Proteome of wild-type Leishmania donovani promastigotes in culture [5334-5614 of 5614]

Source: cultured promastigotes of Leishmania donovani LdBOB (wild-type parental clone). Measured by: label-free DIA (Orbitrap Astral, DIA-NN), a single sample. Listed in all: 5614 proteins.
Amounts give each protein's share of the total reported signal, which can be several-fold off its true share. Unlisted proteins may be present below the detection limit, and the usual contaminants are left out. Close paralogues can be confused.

5334. LDBPK_321780 (Integral membrane protein): 8.2 ppm
5335. LDBPK_313140 (Uncharacterized protein): 8.2 ppm
5336. LDBPK_160750 (FCP1 homology domain-containing protein): 8.2 ppm
5337. LDBPK_090260 (Uncharacterized protein): 8.2 ppm
5338. LDBPK_351630 (EF-hand domain-containing protein): 8.1 ppm
5339. LDBPK_200670 (RNA uridylyltransferase): 8.1 ppm
5340. LDBPK_020320 (Uncharacterized protein): 8.1 ppm
5341. CGC21_21895 (Homologous recombination OB-fold protein OB-fold domain-containing protein): 8.1 ppm
5342. CGC21_7100 (Histidine phosphatase (Branch 1) family protein): 8.1 ppm
5343. LDBPK_366480 (Flagellum transition zone component, putative): 8.1 ppm
5344. LDBPK_170560 (Uncharacterized protein): 8.1 ppm
5345. LDBPK_292360 (Uncharacterized protein): 8.1 ppm
5346. LDBPK_020540 (Protein kinase, putative): 8.1 ppm
5347. LDBPK_281000 (Endonuclease/exonuclease/phosphatase-likeprotei n): 8 ppm
5348. LDBPK_331490 (Protein kinase, putative): 8 ppm
5349. CGC21_19600 (C3H1-type domain-containing protein): 8 ppm
5350. CGC20_18355 (Hypothetical_protein_conserved): 8 ppm
5351. LDBPK_221120 (ATG12/APG12, putative): 8 ppm
5352. LDBPK_301620 (Actin-like protein): 8 ppm
5353. LDBPK_301430 (PSP1 C-terminal domain-containing protein): 8 ppm
5354. CGC20_34285 (Hypothetical_protein_conserved): 8 ppm
5355. CGC21_10495 (Uncharacterized protein): 8 ppm
5356. LDBPK_030650 (Uncharacterized protein): 7.9 ppm
5357. LDBPK_282190 (AMP-dependent synthetase/ligase domain-containing protein): 7.9 ppm
5358. LDBPK_090750 (Uncharacterized protein): 7.9 ppm
5359. LDBPK_171240 (WW domain containing protein, putative): 7.9 ppm
5360. LDBPK_321310 (ubiquitinyl hydrolase 1): 7.8 ppm
5361. LDBPK_170500 (Mic1 domain-containing protein): 7.8 ppm
5362. LDBPK_060830 (Uncharacterized protein): 7.8 ppm
5363. CGC20_24180 (Surface antigen-like protein): 7.8 ppm
5364. LDBPK_341230 (Uncharacterized protein): 7.8 ppm
5365. LDBPK_352860 (Major Facilitator Superfamily protein): 7.8 ppm
5366. LDBPK_312170 (Uncharacterized protein): 7.8 ppm
5367. LDBPK_353290 (Hypothetical_protein_conserved): 7.8 ppm
5368. LDBPK_353620 (Integral membrane bound transporter domain-containing protein): 7.7 ppm
5369. LDBPK_302370 (Zinc-finger protein, conserved): 7.7 ppm
5370. LDBPK_200780 (Protein kinase, putative): 7.7 ppm
5371. CGC21_17090 (5-formyltetrahydrofolate cyclo-ligase): 7.7 ppm
5372. LDBPK_060710 (Uncharacterized protein): 7.7 ppm
5373. LDBPK_150920 (Uncharacterized protein): 7.7 ppm
5374. LDBPK_281440 (Leucine Rich repeat family protein): 7.7 ppm
5375. LDBPK_271290 (Protein kinase, putative): 7.6 ppm
5376. CGC21_21690 (Uncharacterized protein): 7.6 ppm
5377. LDBPK_110330 (ATP-dependent DNA helicase): 7.6 ppm
5378. LDBPK_060660 (Protein kinase, putative): 7.6 ppm
5379. LDBPK_100810 (Uncharacterized protein): 7.6 ppm
5380. LDBPK_351520 (Uncharacterized protein): 7.6 ppm
5381. LDBPK_310880 (BAR domain-containing protein): 7.5 ppm
5382. LDBPK_340290 (FAD/NAD(P)-binding domain-containing protein): 7.5 ppm
5383. LDBPK_211600 (PB1 domain-containing protein): 7.5 ppm
5384. CGC21_14660 (Alpha-kinase family protein): 7.5 ppm
5385. CGC21_19685 (Transmembrane protein): 7.5 ppm
5386. CGC21_17295 (Uncharacterized protein): 7.4 ppm
5387. CGC20_32765 (Hypothetical_protein_conserved): 7.4 ppm
5388. LDBPK_081090 (Pre-mRNA-splicing factor SLU7): 7.4 ppm
5389. LDBPK_090270 (Protein kinase, putative): 7.4 ppm
5390. LDBPK_030310 (Uncharacterized protein): 7.4 ppm
5391. LDBPK_343870 (Hypothetical_protein_conserved): 7.4 ppm
5392. LDBPK_241820 (SET domain containing protein, putative): 7.3 ppm
5393. LDBPK_171090 (Uncharacterized protein): 7.3 ppm
5394. CGC21_12465 (Afadin- and alpha -actinin-Binding, putative): 7.3 ppm
5395. LDBPK_261090 (TROVE domain-containing protein): 7.3 ppm
5396. LDBPK_240770 (DNA repair and recombination protein RAD54, putative): 7.2 ppm
5397. LDBPK_355090 (Uncharacterized protein): 7.2 ppm
5398. LDBPK_262110 (Protein kinase, putative): 7.2 ppm
5399. LDBPK_240660 (PPPDE domain-containing protein): 7.2 ppm
5400. CGC21_5595 (Uncharacterized protein): 7.2 ppm
5401. CGC20_32195 (Hypothetical_protein_conserved): 7.2 ppm
5402. CGC21_18520 (Uncharacterized protein): 7.2 ppm
5403. CGC21_21515 (DNA helicase): 7.2 ppm
5404. CGC21_25180 (Uncharacterized protein): 7.2 ppm
5405. LDBPK_366610 (Hypothetical_protein_conserved): 7.2 ppm
5406. LDBPK_231320 (Stealth protein CR2 conserved region 2 domain-containing protein): 7.1 ppm
5407. CGC20_9565 (Hypothetical_protein_conserved): 7.1 ppm
5408. LDBPK_140320 (Amino acid permease, putative): 7.1 ppm
5409. LDBPK_362750 (Fanconi-associated nuclease): 7 ppm
5410. LDBPK_301380 (BRCT domain-containing protein): 7 ppm
5411. LDBPK_050720 (Phophatase-like protein): 7 ppm
5412. LDBPK_341820 (ABC transmembrane type-1 domain-containing protein): 7 ppm
5413. LDBPK_341540 (C2 domain-containing protein): 7 ppm
5414. CGC21_33895 (U1 small nuclear ribonucleoprotein C, putative): 7 ppm
5415. LDBPK_301700 (AAA_domain_(Cdc48_subfamily)/AAA_domain_(Dynein-r elated_subfamily)_putative/Pfam:PF07724/Pfam:PF07728): 7 ppm
5416. LDBPK_171130 (Uncharacterized protein): 7 ppm
5417. CGC21_12515 (IQ calmodulin-binding motif family protein): 6.9 ppm
5418. LDBPK_140430 (C2H2-type domain-containing protein): 6.9 ppm
5419. CGC21_35175 (Uncharacterized protein): 6.9 ppm
5420. LDBPK_291500 (RNA binding protein, putative): 6.9 ppm
5421. LDBPK_320250 (Uncharacterized protein): 6.9 ppm
5422. LDBPK_331380 (Pre-mRNA-splicing factor CWC15): 6.9 ppm
5423. LDBPK_160160 (Uncharacterized protein): 6.8 ppm
5424. CGC21_16585 (Hypothetical_protein_conserved): 6.8 ppm
5425. CGC20_20495 (Hypothetical_protein_conserved): 6.8 ppm
5426. CGC21_19940 (Mut7-C RNAse domain containing protein, putative): 6.8 ppm
5427. LDBPK_352650 (Hypothetical_protein_conserved): 6.8 ppm
5428. LDBPK_170550 (Protein kinase, putative): 6.8 ppm
5429. CGC21_8280 (Uncharacterized protein): 6.8 ppm
5430. LDBPK_302100 (Alcohol dehydrogenase, putative): 6.8 ppm
5431. CGC21_7895 (DNA helicase): 6.7 ppm
5432. CGC21_0895 (Uncharacterized protein): 6.7 ppm
5433. LDBPK_150230 (CFA20 domain-containing protein): 6.7 ppm
5434. LDBPK_100880 (Protein kinase, putative): 6.7 ppm
5435. LDBPK_030830 (Uncharacterized protein): 6.7 ppm
5436. LDBPK_130370 (Uncharacterized protein): 6.7 ppm
5437. CGC21_16680 (Sister chromatid cohesion protein): 6.7 ppm
5438. LDBPK_360290 (Calponin-homology (CH) domain-containing protein): 6.6 ppm
5439. LDBPK_360980 (RNA editing complex protein MP67): 6.6 ppm
5440. LDBPK_362080 (2OG-Fe(II) oxygenase superfamily, putative): 6.5 ppm
5441. LDBPK_221140 (Uncharacterized protein): 6.5 ppm
5442. LDBPK_210860 (Uncharacterized protein): 6.5 ppm
5443. LDBPK_120770 (Putative_integral_membrane_protein_conserved_regi on_(DUF2404)_putative/Pfam:PF10296): 6.5 ppm
5444. CGC21_20550 (Uncharacterized protein): 6.5 ppm
5445. LDBPK_181480 (Uncharacterized protein): 6.5 ppm
5446. LDBPK_090460 (Protein kinase, putative): 6.4 ppm
5447. CGC21_27755 (Uncharacterized protein): 6.4 ppm
5448. CGC21_13970 (Uncharacterized protein): 6.4 ppm
5449. LDBPK_291540 (Uncharacterized protein): 6.4 ppm
5450. LDBPK_090250 (Kinesin, putative): 6.4 ppm
5451. CGC20_9260 (QA-SNARE protein putative): 6.4 ppm
5452. LDBPK_120070r (Uncharacterized protein): 6.4 ppm
5453. CGC21_20220 (CRAL/TRIO domain family protein): 6.3 ppm
5454. CGC21_23145 (Transmembrane protein): 6.3 ppm
5455. CGC21_5515 (ABC transporter family protein): 6.3 ppm
5456. LDBPK_120275 (Myotubularin phosphatase domain-containing protein): 6.3 ppm
5457. LDBPK_351620 (Concanavalin A-like lectin/glucanases family protein): 6.3 ppm
5458. CGC21_33585 (Uncharacterized protein): 6.3 ppm
5459. LDBPK_354160 (Uncharacterized protein): 6.2 ppm
5460. CGC21_21540 (Cyclic nucleotide-binding domain family protein): 6.2 ppm
5461. LDBPK_020100 (non-specific serine/threonine protein kinase): 6.2 ppm
5462. LDBPK_181110 (Ankyrin repeats (Many copies)/Ankyrin repeats (3 copies)/Ankyrin repeat, putative): 6.2 ppm
5463. CGC21_38645 (Myb-like domain-containing protein): 6.1 ppm
5464. LDBPK_231490 (RPGR-interacting protein 1 first C2 domain-containing protein): 6.1 ppm
5465. LDBPK_110360 (Optic atrophy 3 protein (OPA3), putative): 6.1 ppm
5466. CGC20_32625 (Hypothetical_protein_conserved): 6.1 ppm
5467. CGC20_35655 (Hypothetical_protein_conserved): 6 ppm
5468. LDBPK_281830 (Uncharacterized protein): 6 ppm
5469. LDBPK_140850 (Uncharacterized protein): 6 ppm
5470. LDBPK_180100 (Uncharacterized protein): 6 ppm
5471. LDBPK_270750 (Phosphatidylinositol (3,5) kinase, putative): 6 ppm
5472. LDBPK_091120 (DNA-directed RNA polymerase III subunit, putative): 6 ppm
5473. LDBPK_340260 (Uncharacterized protein): 6 ppm
5474. CGC21_12150 (Uncharacterized protein): 6 ppm
5475. CGC21_29640 (Zinc finger, ZZ type family protein): 5.9 ppm
5476. CGC20_10235 (Hypothetical_protein_conserved): 5.9 ppm
5477. CGC21_20290 (Cyclase, putative): 5.9 ppm
5478. LDBPK_181040 (PhoD-like phosphatase metallophosphatase domain-containing protein): 5.9 ppm
5479. LDBPK_130380 (Histidine phosphatase (Branch 1) family protein): 5.9 ppm
5480. LDBPK_070370 (Uncharacterized protein): 5.7 ppm
5481. LDBPK_350730 (Uncharacterized protein): 5.7 ppm
5482. LDBPK_170810 (Protein kinase, putative): 5.7 ppm
5483. LDBPK_322710 (Uncharacterized protein): 5.7 ppm
5484. LDBPK_191410 (PDZ domain-containing protein): 5.7 ppm
5485. LDBPK_330160 (Transcription factor Iwr1 domain-containing protein): 5.7 ppm
5486. CGC21_12900 (Uncharacterized protein): 5.7 ppm
5487. LDBPK_160620 (Uncharacterized protein): 5.7 ppm
5488. CGC21_28905 (Actin family protein): 5.6 ppm
5489. LDBPK_361800 (Neurobeachin/beige protein): 5.6 ppm
5490. CGC21_15375 (Subtilisin): 5.6 ppm
5491. CGC21_16565 (Cyclin 11, putative): 5.6 ppm
5492. LDBPK_311060 (SET domain-containing protein): 5.6 ppm
5493. LDBPK_282560 (WW domain-containing protein): 5.6 ppm
5494. LDBPK_030640 (Integral membrane protein): 5.6 ppm
5495. CGC21_16290 (Translation initiation factor IF-2, chloroplastic): 5.6 ppm
5496. CGC21_22525 (Uncharacterized protein): 5.6 ppm
5497. LDBPK_211340 (Transcription factor IIIC subunit 5 HTH domain-containing protein): 5.5 ppm
5498. LDBPK_150610 (Flagellar associated protein): 5.5 ppm
5499. LDBPK_040800 (Uncharacterized protein): 5.4 ppm
5500. CGC20_20845 (Hypothetical_protein_conserved): 5.4 ppm
5501. LDBPK_211620 (Integral membrane protein): 5.4 ppm
5502. LDBPK_231530 (Exonuclease 1): 5.4 ppm
5503. LDBPK_161740 (Clu domain-containing protein): 5.4 ppm
5504. LDBPK_303760 (Integral membrane protein): 5.3 ppm
5505. CGC20_5175 (WD domain, G-beta repeat family protein): 5.3 ppm
5506. LDBPK_010650 (IQ calmodulin-binding motif family protein): 5.3 ppm
5507. LDBPK_161290 (Uncharacterized protein): 5.3 ppm
5508. CGC21_15035 (HEAT repeat family protein): 5.2 ppm
5509. LDBPK_150520 (Katanin-like protein): 5.2 ppm
5510. CGC20_32970 (Glutaredoxin): 5.2 ppm
5511. LDBPK_301580 (non-specific serine/threonine protein kinase): 5.2 ppm
5512. CGC21_17045 (Calponin-homology (CH) domain-containing protein): 5.2 ppm
5513. LDBPK_211500 (Leucine Rich repeat family protein): 5.1 ppm
5514. CGC21_6340 (Mismatch repair protein PMS1, putative): 5.1 ppm
5515. LDBPK_170430 (Qa-SNARE protein, putative): 5 ppm
5516. CGC20_12345 (Hypothetical_protein_conserved): 5 ppm
5517. LDBPK_290200 (Uncharacterized protein): 5 ppm
5518. CGC21_28610 (Leucine Rich Repeat family protein): 5 ppm
5519. CGC21_6485 (Hypothetical_protein_conserved): 4.9 ppm
5520. LDBPK_350570 (Guanine nucleotide-binding protein subunit beta-like protein): 4.9 ppm
5521. CGC20_35730 (Cytidine and deoxycytidylate deaminase zinc-binding region family protein): 4.9 ppm
5522. LDBPK_010450 (Ring finger domain/Zn-finger in ubiquitin-hydrolases and other protein, putative): 4.8 ppm
5523. LDBPK_230970 (Transmembrane protein): 4.8 ppm
5524. LDBPK_070600 (Cysteine peptidase B (CPB)): 4.8 ppm
5525. CGC20_26275 (Dullard-like phosphatase domain protein): 4.8 ppm
5526. LDBPK_270400 (Autophagy-related protein 9): 4.7 ppm
5527. CGC21_37495 (SPRY domain-containing protein): 4.7 ppm
5528. LDBPK_271990 (Transmembrane protein): 4.7 ppm
5529. CGC21_20420 (TPX2 C-terminal domain-containing protein): 4.7 ppm
5530. LDBPK_364580 (HECT domain-containing protein): 4.6 ppm
5531. CGC21_18205 (Uncharacterized protein): 4.6 ppm
5532. CGC21_21230 (Mitogen-activated protein kinase, putative): 4.6 ppm
5533. LDBPK_291670 (GTPase activator protein, putative): 4.6 ppm
5534. LDBPK_010750 (C2 domain-containing protein): 4.6 ppm
5535. LDBPK_310320 (CRAL-TRIO domain-containing protein): 4.6 ppm
5536. LDBPK_350200 (Uncharacterized protein): 4.6 ppm
5537. LDBPK_352300 (Autophagy-related protein 2): 4.6 ppm
5538. CGC21_7530 (Proteophosphoglycan ppg4): 4.5 ppm
5539. LDBPK_281910 (ATPase-like protein): 4.5 ppm
5540. LDBPK_101310 (Uncharacterized protein): 4.4 ppm
5541. LDBPK_343820 (Arrestin-like N-terminal domain-containing protein): 4.3 ppm
5542. CGC21_29125 (Ubiquitin-like domain-containing protein): 4.3 ppm
5543. LDBPK_355350 (Uncharacterized protein): 4.3 ppm
5544. LDBPK_050700 (Uncharacterized protein): 4.3 ppm
5545. LDBPK_301540 (Rad17 cell cycle checkpoint family protein): 4.3 ppm
5546. LDBPK_281950 (RanBP-type and C3HC4-type zinc finger-containing protein 1): 4.3 ppm
5547. LDBPK_355050 (Uncharacterized protein): 4.3 ppm
5548. LDBPK_291610 (Nodulin-like family protein): 4.2 ppm
5549. CGC21_5355 (Uncharacterized protein): 4.2 ppm
5550. LDBPK_241150 (PLAC8 family protein): 4.2 ppm
5551. LDBPK_030570 (DNA repair helicase, putative): 4.2 ppm
5552. LDBPK_363040 (ATP-binding cassette protein subfamily G, member 6, putative): 4.2 ppm
5553. LDBPK_030390 (MFS transporter, putative): 4.2 ppm
5554. LDBPK_241000 (Uncharacterized protein): 4.2 ppm
5555. LDBPK_290820 (Uncharacterized protein): 4.1 ppm
5556. LDBPK_181650 (Chaperone protein DNAj, putative): 4.1 ppm
5557. CGC21_11610 (Microtubule-binding stalk of dynein motor family protein): 4.1 ppm
5558. CGC21_22265 (Uncharacterized protein): 4.1 ppm
5559. LDBPK_350260 (GTP-ase activating protein, putative): 4.1 ppm
5560. LDBPK_030110 (Uncharacterized protein): 4 ppm
5561. LDBPK_130040 (Uncharacterized protein): 4 ppm
5562. CGC21_15405 (Uncharacterized protein): 4 ppm
5563. LDBPK_160710 (Uncharacterized protein): 4 ppm
5564. LDBPK_230560 (SET domain containing protein, putative): 4 ppm
5565. LDBPK_250250 (Kinesin): 3.9 ppm
5566. LDBPK_030160 (Hypothetical_protein_conserved): 3.9 ppm
5567. LDBPK_180730 (Dynein light chain Tctex-type, putative): 3.9 ppm
5568. LDBPK_013370 (Uncharacterized protein): 3.9 ppm
5569. CGC21_26795 (Uncharacterized protein): 3.8 ppm
5570. LDBPK_120280 (Uncharacterized protein): 3.8 ppm
5571. LDBPK_161140 (200 kDa antigen p200): 3.8 ppm
5572. LDBPK_211750 (Uncharacterized protein): 3.8 ppm
5573. LDBPK_251370 (Structure-specific endonuclease subunit SLX1 homolog): 3.8 ppm
5574. LDBPK_020490 (Uncharacterized protein): 3.7 ppm
5575. CGC20_12315 (Hypothetical_protein_conserved): 3.6 ppm
5576. LDBPK_330170 (Uncharacterized protein): 3.6 ppm
5577. LDBPK_281160 (Uncharacterized protein): 3.6 ppm
5578. LDBPK_170830 (Hypothetical_protein_conserved): 3.5 ppm
5579. LDBPK_170420 (EF-hand domain-containing protein): 3.5 ppm
5580. CGC20_34275 (Hypothetical_protein_conserved): 3.5 ppm
5581. LDBPK_312770 (Uncharacterized protein): 3.4 ppm
5582. LDBPK_240380 (Ppg3-related protein-like protein): 3.4 ppm
5583. LDBPK_332210 (Copper-transporting ATPase-like protein, putative): 3.4 ppm
5584. LDBPK_362900 (Nodulin-like/Major Facilitator Superfamily, putative): 3.4 ppm
5585. CGC20_38875 (Hypothetical_protein_conserved): 3.4 ppm
5586. LDBPK_303090 (Protein kinase-like protein): 3.3 ppm
5587. LDBPK_354350 (Spindle assembly abnormal protein 6 N-terminal domain-containing protein): 3.3 ppm
5588. CGC21_2865 (Proteophosphoglycan ppg4): 3.3 ppm
5589. LDBPK_100180 (PDZ domain-containing protein): 3.3 ppm
5590. CGC21_21525 (PIN domain-containing protein): 3.3 ppm
5591. LDBPK_362370 (Gamma tubulin complex component protein N-terminal domain-containing protein): 3.3 ppm
5592. CGC21_30705 (Pentatricopeptide repeat domain family protein): 3.2 ppm
5593. CGC21_30520 (Endo/exonuclease Mre11, putative): 3.2 ppm
5594. CGC21_7720 (Uncharacterized protein): 3.2 ppm
5595. CGC21_24560 (Clustered mitochondria family protein): 3.1 ppm
5596. LDBPK_363870 (Mitogen activated kinase-like protein): 3 ppm
5597. CGC21_20260 (LicD family protein): 3 ppm
5598. LDBPK_120930 (Uncharacterized protein): 3 ppm
5599. LDBPK_341910 (Protein kinase, putative): 2.9 ppm
5600. LDBPK_230640 (Uncharacterized protein): 2.8 ppm
5601. LDBPK_301750 (Uncharacterized protein): 2.8 ppm
5602. CGC21_2605 (ADP-ribosylation factor family protein): 2.7 ppm
5603. LDBPK_200480 (Uncharacterized protein): 2.7 ppm
5604. LDBPK_060200 (PH-like domain-containing protein): 2.6 ppm
5605. LDBPK_241660 (Uncharacterized protein): 2.5 ppm
5606. LDBPK_251770 (Uncharacterized protein): 2.4 ppm
5607. LDBPK_302190 (RNA binding protein, putative): 2.3 ppm
5608. LDBPK_090590 (Uncharacterized protein): 2.1 ppm
5609. CGC21_9420 (Uncharacterized protein): 2.1 ppm
5610. LDBPK_100800 (Uncharacterized protein): 1.8 ppm
5611. LDBPK_050670 (Uncharacterized protein): 1.8 ppm
5612. LDBPK_200660 (SMP-LTD domain-containing protein): 1.4 ppm
5613. LDBPK_070770 (Protein kinase, putative): 1.1 ppm
5614. LDBPK_301930 (PH domain-containing protein): 0.73 ppm